Proteome of POMGNT1 knockout versus wild-type human HEK293T cells

POMGNT1 is a Golgi glycosyltransferase that adds N-acetylglucosamine to O-linked mannose, extending the O-mannosyl glycans found on alpha-dystroglycan and other proteins. Loss-of-function mutations cause muscle-eye-brain disease, a congenital muscular dystrophy with brain and eye defects. Here, human HEK293T cells lacking POMGNT1 were compared with the parental line. Proteins were taken from the Triton X-100-soluble part of whole-cell lysates and separated on SDS gels before mass spectrometry.

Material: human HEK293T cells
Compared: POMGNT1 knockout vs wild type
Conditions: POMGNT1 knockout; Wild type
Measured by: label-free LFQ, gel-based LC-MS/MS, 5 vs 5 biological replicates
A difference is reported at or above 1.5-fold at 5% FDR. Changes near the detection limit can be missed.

Of 645 proteins tested, 30 were higher and 54 lower in “POMGNT1 knockout” than in “Wild type”.

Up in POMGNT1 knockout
Gene name,Fold change,Replicates agreeing
H1-3,5.3x,5/5
H1-4,4.9x,5/5
H1-2,3.9x,5/5
HINT1,3.5x,5/5
HSPB1,3.2x,4/4
SRP14,3.1x,5/5
CDH2,2.8x,5/5
MED1,2.7x,3/3
H2BC21/H2BC3/H2BC17/…,2.3x,5/5
HTATSF1,2.3x,4/4
H2BC14/H2BC15/H2BC9/…,2.1x,5/5
PIN1,2.1x,5/5
H2AC14/H2AC12/H2AC18/…,2.1x,5/5
ERC1,2x,5/5
PCM1,1.9x,4/4
AMOT,1.8x,5/5
GIGYF2,1.8x,5/5
IWS1,1.8x,5/5
LMNA,1.7x,5/5
PPIA,1.7x,5/5
CRTC2,1.7x,3/3
SRSF4,1.7x,5/5
SIX4,1.6x,5/5
NUP50,1.6x,5/5
SRSF3,1.6x,5/5
CIZ1,1.5x,5/5
GOLGA2,1.5x,5/5

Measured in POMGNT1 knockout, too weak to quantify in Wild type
Gene,Replicates detected
RPL29,4/5
SNRPA,4/5
MTPN,4/5

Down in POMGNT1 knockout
Symbol,Fold change,Replicates agreeing
KHDRBS1,5.4x,5/5
CFDP1,4.7x,5/5
SF3B4,4.1x,3/3
CALU,3.6x,5/5
HMGN5,3.5x,5/5
YBX3,3.2x,5/5
CENPF,3.2x,3/3
HNRNPC,3.2x,5/5
PEX14,3x,2/2
NEFM,3x,5/5
LUC7L,2.8x,5/5
MARCKS,2.8x,5/5
SNRNP70,2.6x,5/5
PDCD4,2.6x,4/4
UBQLN1,2.6x,5/5
ZRANB2,2.6x,5/5
ST13/ST13P5,2.5x,5/5
TERF2IP,2.5x,5/5
NUCB2,2.5x,5/5
STAM,2.5x,4/4
RCN1,2.5x,5/5
UPF3B,2.5x,5/5
DAG1,2.4x,5/5
NES,2.4x,5/5
LUC7L2,2.4x,5/5
SAP30BP,2.3x,2/2
CKB,2.3x,5/5
HNRNPAB,2.1x,5/5
DFFA,2.1x,5/5
ATP1B3,2x,2/2
MAVS,2x,5/5
PLIN3,1.9x,5/5
EIF3J,1.9x,5/5
VIM,1.9x,5/5
CALD1,1.8x,5/5
SRSF2,1.8x,5/5
NPM1,1.8x,5/5
BSG,1.8x,5/5
FIP1L1,1.8x,5/5
PDAP1,1.8x,5/5
RAD23B,1.8x,5/5
MPHOSPH10,1.7x,5/5
HNRNPD,1.7x,5/5
CDC5L,1.7x,5/5
HNRNPK,1.7x,5/5
GPALPP1,1.7x,4/4
LUC7L3,1.7x,5/5
EWSR1,1.6x,5/5
FUS,1.6x,5/5
SERBP1,1.6x,5/5
DEK,1.6x,5/5
LEO1,1.6x,5/5
U2AF1/U2AF1L4,1.6x,5/5
DCTN2,1.5x,5/5

N-cadherin (CDH2) rises about 2.8-fold and dystroglycan (DAG1) falls about 2.4-fold, both fitting the link between O-mannosylation and cell adhesion. Several linker histone H1 variants rise about four- to five-fold (3.9- to 5.3-fold), while many splicing and RNA-binding proteins fall, among them KHDRBS1, SF3B4, HNRNPC, SNRNP70 and members of the LUC7L family. The comparison rests on one knockout line against its parent, so part of the change may reflect clonal differences rather than POMGNT1 loss, and histone recovery in a detergent-soluble extract can vary.